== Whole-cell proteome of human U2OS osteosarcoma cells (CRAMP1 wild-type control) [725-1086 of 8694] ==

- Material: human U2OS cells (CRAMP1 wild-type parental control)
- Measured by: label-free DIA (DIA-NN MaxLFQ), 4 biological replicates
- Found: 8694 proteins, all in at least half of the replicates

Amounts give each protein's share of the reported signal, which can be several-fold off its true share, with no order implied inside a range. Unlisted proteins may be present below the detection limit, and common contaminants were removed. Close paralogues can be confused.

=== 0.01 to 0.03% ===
- Acetoacetyl-CoA synthetase (AACS)
- Alpha- and gamma-adaptin-binding protein p34 (AAGAB)
- ATP-binding cassette sub-family D member 3 (ABCD3)
- ATP-binding cassette sub-family F member 1 (ABCF1)
- Abl interactor 2 (ABI2)
- 3-ketoacyl-CoA thiolase, mitochondrial (ACAA2)
- Medium-chain specific acyl-CoA dehydrogenase, mitochondrial (ACADM)
- Very long-chain specific acyl-CoA dehydrogenase, mitochondrial (ACADVL)
- Cytoplasmic aconitate hydratase (ACO1)
- Aconitate hydratase, mitochondrial (ACO2)
- Acyl-coenzyme A thioesterase 1 (ACOT1)
- Low molecular weight phosphotyrosine protein phosphatase (ACP1)
- Alpha-actinin-4 (ACTN4)
- Beta-centractin (ACTR1B)
- Adenosine kinase (ADK)
- Adenylosuccinate lyase (ADSL)
- Adenylosuccinate synthetase isozyme 2 (ADSS2)
- Protein AHNAK2 (AHNAK2)
- Aminoacyl tRNA synthase complex-interacting multifunctional protein 1 (AIMP1)
- AH receptor-interacting protein (AIP)
- Adenylate kinase isoenzyme 6 (AK6)
- Aldo-keto reductase family 1 member B1 (AKR1B1)
- Proline-rich AKT1 substrate 1 (AKT1S1)
- CD166 antigen (ALCAM)
- Methylmalonate-semialdehyde/malonate-semialdehyde dehydrogenase [acylating], mitochondrial (ALDH6A1)
- AMP deaminase 2 (AMPD2)
- Acidic leucine-rich nuclear phosphoprotein 32 family member A (ANP32A)
- Annexin A11 (ANXA11)
- Annexin A3 (ANXA3)
- AP-1 complex subunit sigma-1A (AP1S1)
- AP-2 complex subunit mu (AP2M1)
- Acylamino-acid-releasing enzyme (APEH)
- Adipocyte plasma membrane-associated protein (APMAP)
- Coatomer subunit delta (ARCN1)
- ADP-ribosylation factor 4 (ARF4)
- ADP-ribosylation factor GTPase-activating protein 1 (ARFGAP1)
- Actin-related protein 2/3 complex subunit 1B (ARPC1B)
- Actin-related protein 2/3 complex subunit 5 (ARPC5)
- Atlastin-3 (ATL3)
- Sarcoplasmic/endoplasmic reticulum calcium ATPase 2 (ATP2A2)
- ATP synthase peripheral stalk subunit b, mitochondrial (ATP5PB)
- ATP synthase peripheral stalk subunit F6, mitochondrial (ATP5PF)
- V-type proton ATPase 16 kDa proteolipid subunit c (ATP6V0C)
- V-type proton ATPase catalytic subunit A (ATP6V1A)
- V-type proton ATPase subunit E 1 (ATP6V1E1)
- V-type proton ATPase subunit G 1 (ATP6V1G1)
- Apoptosis regulator BAX (BAX)
- Basal cell adhesion molecule (BCAM)
- BRCA2 and CDKN1A-interacting protein (BCCIP)
- Mitotic checkpoint protein BUB3 (BUB3)
- eIF5-mimic protein 1 (BZW2)
- Uncharacterized protein C11orf98 (C11orf98)
- Calcium/calmodulin-dependent protein kinase type II subunit gamma (CAMK2G)
- Cullin-associated NEDD8-dissociated protein 1 (CAND1)
- F-actin-capping protein subunit beta (CAPZB)
- Carbonyl reductase [NADPH] 1 (CBR1)
- Coiled-coil domain-containing protein 124 (CCDC124)
- G2/mitotic-specific cyclin-B1 (CCNB1)
- Cell division cycle 5-like protein (CDC5L)
- Cofilin-1 (CFL1)
- Cofilin-2 (CFL2)
- Chromodomain-helicase-DNA-binding protein 4 (CHD4)
- Chromatin accessibility complex protein 1 (CHRAC1)
- Cytoskeleton-associated protein 4 (CKAP4)
- Chloride intracellular channel protein 4 (CLIC4)
- Methylosome subunit pICln (CLNS1A)
- Bifunctional coenzyme A synthase (COASY)
- Coatomer subunit beta (COPB1)
- Cytochrome c oxidase subunit 5A, mitochondrial (COX5A)
- Cytochrome c oxidase subunit 5B, mitochondrial (COX5B)
- Cytochrome c oxidase subunit 6C (COX6C)
- Cleavage and polyadenylation specificity factor subunit 7 (CPSF7)
- Cellular retinoic acid-binding protein 2 (CRABP2)
- Cold shock domain-containing protein E1 (CSDE1)
- Tyrosine-protein kinase CSK (CSK)
- Casein kinase II subunit alpha (CSNK2A1)
- Casein kinase II subunit beta (CSNK2B)
- Cysteine and glycine-rich protein 1 (CSRP1)
- Catenin alpha-1 (CTNNA1)
- Catenin delta-1 (CTNND1)
- Cathepsin B (CTSB)
- Src substrate cortactin (CTTN)
- Cytochrome b5 (CYB5A)
- Cytoplasmic FMR1-interacting protein 1 (CYFIP1)
- Lanosterol 14-alpha demethylase (CYP51A1)
- Dynactin subunit 1 (DCTN1)
- D-dopachrome decarboxylase (DDT)
- Probable ATP-dependent RNA helicase DDX17 (DDX17)
- ATP-dependent RNA helicase DDX39A (DDX39A)
- Probable ATP-dependent RNA helicase DDX46 (DDX46)
- ATP-dependent RNA helicase DHX30 (DHX30)
- Dihydrolipoyl dehydrogenase, mitochondrial (DLD)
- DnaJ homolog subfamily B member 1 (DNAJB1)
- DnaJ homolog subfamily C member 7 (DNAJC7)
- Dolichol-phosphate mannosyltransferase subunit 1 (DPM1)
- Dipeptidyl peptidase 3 (DPP3)
- Dystonin (DST)
- Dual specificity protein phosphatase 3 (DUSP3)
- Cytoplasmic dynein 1 light intermediate chain 1 (DYNC1LI1)
- Enoyl-CoA delta isomerase 1, mitochondrial (ECI1)
- Proteasome adapter and scaffold protein ECM29 (ECPAS)
- Enhancer of mRNA-decapping protein 4 (EDC4)
- EF-hand domain-containing protein D2 (EFHD2)
- Eukaryotic translation initiation factor 2A (EIF2A)
- Translation initiation factor eIF2B subunit gamma (EIF2B3)
- Translation initiation factor eIF2B subunit delta (EIF2B4)
- Eukaryotic translation initiation factor 3 subunit D (EIF3D)
- Eukaryotic translation initiation factor 3 subunit E (EIF3E)
- Eukaryotic translation initiation factor 3 subunit G (EIF3G)
- Eukaryotic translation initiation factor 3 subunit H (EIF3H)
- Eukaryotic initiation factor 4A-II (EIF4A2)
- Eukaryotic initiation factor 4A-III (EIF4A3)
- Eukaryotic translation initiation factor 4E (EIF4E)
- Elongin-C (ELOC)
- Emerin (EMD)
- Epoxide hydrolase 1 (EPHX1)
- Endoplasmic reticulum resident protein 44 (ERP44)
- EZH inhibitory protein (EZHIP)
- Protein NOXP20 (FAM114A1)
- Protein FAM98B (FAM98B)
- Farnesyl pyrophosphate synthase (FDPS)
- Four and a half LIM domains protein 1 (FHL1)
- RNA-binding protein FXR1 (FXR1)
- Lysosomal alpha-glucosidase (GAA)
- Guanidinoacetate N-methyltransferase (GAMT)
- Grancalcin (GCA)
- Glutamate--cysteine ligase regulatory subunit (GCLM)
- Rab GDP dissociation inhibitor alpha (GDI1)
- Glutamine--fructose-6-phosphate aminotransferase [isomerizing] 1 (GFPT1)
- Glutaredoxin-3 (GLRX3)
- Glutamate dehydrogenase 1, mitochondrial (GLUD1)
- GMP synthase [glutamine-hydrolyzing] (GMPS)
- Guanine nucleotide-binding protein subunit beta-4 (GNB4)
- N-acetylglucosamine-6-sulfatase (GNS)
- Vesicle transport protein GOT1B (GOLT1B)
- Glycerol-3-phosphate dehydrogenase, mitochondrial (GPD2)
- Glutathione peroxidase 1 (GPX1)
- GrpE protein homolog 1, mitochondrial (GRPEL1)
- Gelsolin (GSN)
- Glycogenin-1 (GYG1)
- Histone H1.1 (H1-1)
- Hydroxyacyl-coenzyme A dehydrogenase, mitochondrial (HADH)
- Histone acetyltransferase type B catalytic subunit (HAT1)
- Host cell factor 1 (HCFC1)
- Histone deacetylase 2 (HDAC2)
- 3-hydroxyisobutyrate dehydrogenase, mitochondrial (HIBADH)
- High mobility group protein B3 (HMGB3)
- Heterogeneous nuclear ribonucleoprotein A1 (HNRNPA1)
- Heterogeneous nuclear ribonucleoprotein D-like (HNRNPDL)
- Heterogeneous nuclear ribonucleoprotein U-like protein 1 (HNRNPUL1)
- Heterochromatin protein 1-binding protein 3 (HP1BP3)
- Protein HTATIP2 (HTATIP2)
- E3 ubiquitin-protein ligase HUWE1 (HUWE1)
- Isoleucine--tRNA ligase, mitochondrial (IARS2)
- Insulin-degrading enzyme (IDE)
- Scaffold protein ILK (ILK)
- MICOS complex subunit MIC60 (IMMT)
- Inositol monophosphatase 1 (IMPA1)
- Phosphatidylinositide phosphatase SAC2 (INPP5F)
- Jupiter microtubule associated homolog 1 (JPT1)
- Jupiter microtubule associated homolog 2 (JPT2)
- KH domain-containing, RNA-binding, signal transduction-associated protein 1 (KHDRBS1)
- Kinesin-like protein KIF14 (KIF14)
- Kinesin light chain 2 (KLC2)
- Histone-lysine N-methyltransferase 2D (KMT2D)
- Importin subunit alpha-3 (KPNA4)
- Lysosome-associated membrane glycoprotein 1 (LAMP1)
- Ragulator complex protein LAMTOR1 (LAMTOR1)
- Ragulator complex protein LAMTOR5 (LAMTOR5)
- La-related protein 1 (LARP1)
- Delta(14)-sterol reductase LBR (LBR)
- Vesicular integral-membrane protein VIP36 (LMAN2)
- Lamin-B2 (LMNB2)
- Leucine-rich repeat-containing protein 20 (LRRC20)
- Leucine-rich repeat-containing protein 47 (LRRC47)
- Lanosterol synthase (LSS)
- Acyl-protein thioesterase 1 (LYPLA1)
- Mesencephalic astrocyte-derived neurotrophic factor (MANF)
- Mitogen-activated protein kinase 1 (MAPK1)
- Mitogen-activated protein kinase 3 (MAPK3)
- DNA replication licensing factor MCM6 (MCM6)
- Malignant T-cell-amplified sequence 1 (MCTS1)
- NAD-dependent malic enzyme, mitochondrial (ME2)
- Methionine aminopeptidase 1 (METAP1)
- MMS19 nucleotide excision repair protein homolog (MMS19)
- MOB kinase activator 1B (MOB1B/MOB1A)
- Large ribosomal subunit protein uL11m (MRPL11)
- Small ribosomal subunit protein mS34 (MRPS34)
- Small ribosomal subunit protein uS7m (MRPS7)
- DNA mismatch repair protein Msh2 (MSH2)
- DNA mismatch repair protein Msh6 (MSH6)
- S-methyl-5'-thioadenosine phosphorylase (MTAP)
- Mitochondrial carrier homolog 2 (MTCH2)
- Bifunctional methylenetetrahydrofolate dehydrogenase/cyclohydrolase, mitochondrial (MTHFD2)
- Major vault protein (MVP)
- Myosin light chain 1/3, skeletal muscle isoform (MYL1)
- Nucleosome assembly protein 1-like 4 (NAP1L4)
- Gamma-soluble NSF attachment protein (NAPG)
- NAD(P)H-hydrate epimerase (NAXE)
- Condensin complex subunit 1 (NCAPD2)
- Nuclear receptor corepressor 2 (NCOR2)
- Protein NDRG3 (NDRG3)
- NADH dehydrogenase [ubiquinone] 1 alpha subcomplex subunit 2 (NDUFA2)
- NADH dehydrogenase [ubiquinone] 1 alpha subcomplex subunit 6 (NDUFA6)
- NADH-ubiquinone oxidoreductase 75 kDa subunit, mitochondrial (NDUFS1)
- NADH dehydrogenase [ubiquinone] iron-sulfur protein 2, mitochondrial (NDUFS2)
- Na(+)/H(+) exchange regulatory cofactor NHE-RF1 (NHERF1)
- NHL repeat-containing protein 2 (NHLRC2)
- Protein NipSnap homolog 1 (NIPSNAP1)
- Neurolysin, mitochondrial (NLN)
- NAD(P) transhydrogenase, mitochondrial (NNT)
- Nitric oxide synthase-interacting protein (NOSIP)
- Nuclear protein localization protein 4 homolog (NPLOC4)
- Nucleoplasmin-3 (NPM3)
- Vesicle-fusing ATPase (NSF)
- RNA cytosine C(5)-methyltransferase NSUN2 (NSUN2)
- N-terminal Xaa-Pro-Lys N-methyltransferase 1 (NTMT1)
- Oxidized purine nucleoside triphosphate hydrolase (NUDT1)
- Nucleoporin Nup43 (NUP43)
- Nuclear pore complex protein Nup50 (NUP50)
- Nuclear pore complex protein Nup93 (NUP93)
- Protein O-GlcNAcase (OGA)
- Opioid growth factor receptor (OGFR)
- Oxysterol-binding protein-related protein 9 (OSBPL9)
- Serine/threonine-protein kinase OSR1 (OXSR1)
- Serine/threonine-protein kinase PAK 2 (PAK2)
- PEST proteolytic signal-containing nuclear protein (PCNP)
- Prenylcysteine oxidase 1 (PCYOX1)
- Programmed cell death protein 6 (PDCD6)
- 2',5'-phosphodiesterase 12 (PDE12)
- Pyruvate dehydrogenase E1 component subunit beta, mitochondrial (PDHB)
- Protein disulfide-isomerase A4 (PDIA4)
- Phosphatidylethanolamine-binding protein 1 (PEBP1)
- Prefoldin subunit 6 (PFDN6)
- ATP-dependent 6-phosphofructokinase, platelet type (PFKP)
- 6-phosphogluconolactonase (PGLS)
- Phospholipase A-2-activating protein (PLAA)
- 1-phosphatidylinositol 4,5-bisphosphate phosphodiesterase beta-3 (PLCB3)
- Plastin-3 (PLS3)
- Purine nucleoside phosphorylase (PNP)
- Amidophosphoribosyltransferase (PPAT)
- Protein phosphatase methylesterase 1 (PPME1)
- Serine/threonine-protein phosphatase PP1-beta catalytic subunit (PPP1CB)
- RelA-associated inhibitor (PPP1R13L)
- Serine/threonine-protein phosphatase 2A catalytic subunit alpha isoform (PPP2CA)
- Serine/threonine-protein phosphatase 2A 55 kDa regulatory subunit B alpha isoform (PPP2R2A)
- Serine/threonine-protein phosphatase 2A 56 kDa regulatory subunit gamma isoform (PPP2R5C)
- Serine/threonine-protein phosphatase 2A 56 kDa regulatory subunit delta isoform (PPP2R5D)
- Serine/threonine-protein phosphatase 2A 56 kDa regulatory subunit epsilon isoform (PPP2R5E)
- Polyglutamine-binding protein 1 (PQBP1)
- Lysosomal Pro-X carboxypeptidase (PRCP)
- DNA primase large subunit (PRIM2)
- 5'-AMP-activated protein kinase catalytic subunit alpha-1 (PRKAA1)
- Glucosidase 2 subunit beta (PRKCSH)
- Endothelial protein C receptor (PROCR)
- Pre-mRNA-processing factor 19 (PRPF19)
- Pre-mRNA-processing factor 40 homolog A (PRPF40A)
- Phosphoribosyl pyrophosphate synthase-associated protein 2 (PRPSAP2)
- Proteasome subunit beta type-5 (PSMB5)
- Proteasome subunit beta type-6 (PSMB6)
- Proteasome subunit beta type-8 (PSMB8)
- 26S proteasome non-ATPase regulatory subunit 5 (PSMD5)
- 26S proteasome non-ATPase regulatory subunit 6 (PSMD6)
- Proteasome activator complex subunit 2 (PSME2)
- Paraspeckle component 1 (PSPC1)
- Pyrroline-5-carboxylate reductase 1, mitochondrial (PYCR1)
- Glycogen phosphorylase, brain form (PYGB)
- Glycogen phosphorylase, liver form (PYGL)
- Ras-related protein Rab-14 (RAB14)
- Ras-related protein Rab-18 (RAB18)
- Ras-related protein Rab-32 (RAB32)
- Ras-related protein Rab-34 (RAB34)
- Ras-related protein Rab-6A (RAB6A)
- RNA binding protein fox-1 homolog 2 (RBFOX2)
- RNA-binding protein 12 (RBM12)
- RNA-binding protein 4B (RBM4B)
- RNA-binding protein 8A (RBM8A)
- Regulator of chromosome condensation (RCC1)
- Radixin (RDX)
- Replication factor C subunit 2 (RFC2)
- Replication factor C subunit 5 (RFC5)
- Mitochondrial Rho GTPase 2 (RHOT2)
- Chaperone Ric-8A (RIC8A)
- E3 ubiquitin-protein ligase RNF213 (RNF213)
- Aminopeptidase B (RNPEP)
- Ribulose-phosphate 3-epimerase (RPE)
- Large ribosomal subunit protein uL22 (RPL17)
- Large ribosomal subunit protein eL38 (RPL38)
- Small ribosomal subunit protein uS11 (RPS14)
- Small ribosomal subunit protein uS19 (RPS15)
- Small ribosomal subunit protein uS7 (RPS5)
- Ribosome-binding protein 1 (RRBP1)
- Ras suppressor protein 1 (RSU1)
- Protein S100-A13 (S100A13)
- Protein S100-A2 (S100A2)
- SUMO-activating enzyme subunit 1 (SAE1)
- SAP domain-containing ribonucleoprotein (SARNP)
- Serine--tRNA ligase, cytoplasmic (SARS1)
- Myotubularin-related protein 5 (SBF1)
- Protein scribble homolog (SCRIB)
- Succinate dehydrogenase [ubiquinone] flavoprotein subunit, mitochondrial (SDHA)
- Protein SEC13 homolog (SEC13)
- Protein transport protein Sec23B (SEC23B)
- Serpin B6 (SERPINB6)
- Adapter SH3BGRL (SH3BGRL)
- Tricarboxylate transport protein, mitochondrial (SLC25A1)
- Electrogenic aspartate/glutamate antiporter SLC25A13, mitochondrial (SLC25A13)
- Structural maintenance of chromosomes protein 2 (SMC2)
- Structural maintenance of chromosomes protein 4 (SMC4)
- Survival motor neuron protein (SMN1)
- U5 small nuclear ribonucleoprotein 200 kDa helicase (SNRNP200)
- Sorting nexin-3 (SNX3)
- Signal recognition particle 19 kDa protein (SRP19)
- Signal recognition particle subunit SRP72 (SRP72)
- Serine/arginine-rich splicing factor 1 (SRSF1)
- Serine/arginine-rich splicing factor 11 (SRSF11)
- FACT complex subunit SSRP1 (SSRP1)
- Double-stranded RNA-binding protein Staufen homolog 1 (STAU1)
- Metalloreductase STEAP3 (STEAP3)
- Serine-threonine kinase receptor-associated protein (STRAP)
- Succinate--CoA ligase [ADP/GDP-forming] subunit alpha, mitochondrial (SUCLG1)
- Inactive C-alpha-formylglycine-generating enzyme 2 (SUMF2)
- Small ubiquitin-related modifier 1 (SUMO1)
- Small ubiquitin-related modifier 2 (SUMO2)
- FACT complex subunit SPT16 (SUPT16H)
- Tapasin (TAPBP)
- Tubulin-specific chaperone A (TBCA)
- Transcription factor A, mitochondrial (TFAM)
- Thyroid hormone receptor-associated protein 3 (THRAP3)
- Nucleolysin TIAR (TIAL1)
- Fructose-2,6-bisphosphatase TIGAR (TIGAR)
- Mitochondrial import inner membrane translocase subunit TIM50 (TIMM50)
- Transmembrane 9 superfamily member 4 (TM9SF4)
- Calcium load-activated calcium channel (TMCO1)
- Transmembrane protein 11, mitochondrial (TMEM11)
- Protein kish-A (TMEM167A)
- Thioredoxin-related transmembrane protein 2 (TMX2)
- Mitochondrial import receptor subunit TOM34 (TOMM34)
- DNA topoisomerase 1 (TOP1)
- Quinone oxidoreductase PIG3 (TP53I3)
- Tumor protein D52 (TPD52)
- Tumor protein D54 (TPD52L2)
- Tropomyosin alpha-1 chain (TPM1)
- Pachytene checkpoint protein 2 homolog (TRIP13)
- Multifunctional methyltransferase subunit TRM112-like protein (TRMT112)
- Tubulin--tyrosine ligase-like protein 12 (TTLL12)
- Tubulin gamma-1 chain (TUBG1)
- Twinfilin-1 (TWF1)
- Thioredoxin domain-containing protein 9 (TXNDC9)
- Ubiquitin-conjugating enzyme E2 C (UBE2C)
- Ubiquitin-conjugating enzyme E2 D3 (UBE2D3)
- Uridine 5'-monophosphate synthase (UMPS)
- Regulator of nonsense transcripts 1 (UPF1)
- Cytochrome b-c1 complex subunit 9 (UQCR10)
- Cytochrome b-c1 complex subunit 8 (UQCRQ)
- Ubiquitin carboxyl-terminal hydrolase 14 (USP14)
- Vasodilator-stimulated phosphoprotein (VASP)
- Guanine nucleotide exchange factor VAV2 (VAV2)
- Tryptophan--tRNA ligase, cytoplasmic (WARS1)
- WW domain-binding protein 11 (WBP11)
- Xaa-Pro aminopeptidase 1 (XPNPEP1)
- Synaptobrevin homolog YKT6 (YKT6)